## Inter-alpha-trypsin inhibitor heavy chain 1 (ITIH1), Oryctolagus cuniculus

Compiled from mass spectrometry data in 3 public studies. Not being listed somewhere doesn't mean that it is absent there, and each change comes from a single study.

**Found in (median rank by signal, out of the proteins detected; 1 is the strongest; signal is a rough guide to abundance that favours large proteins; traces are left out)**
  liver [no. 290 of 1100 (1 study)]
  heart left ventricle [no. 640 of 4300 (1 study)]
  liver (Oryctolagus cuniculus with Rabbit haemorrhagic disease virus) [no. 420 of 1200 (1 study)]

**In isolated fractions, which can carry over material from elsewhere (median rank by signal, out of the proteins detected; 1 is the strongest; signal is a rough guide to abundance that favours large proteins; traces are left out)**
  blood serum, depleted of abundant proteins (Oryctolagus cuniculus with Schistosoma japonicum) [no. 28 of 280 (1 study)]
  blood serum, depleted of abundant proteins [no. 33 of 310 (1 study)]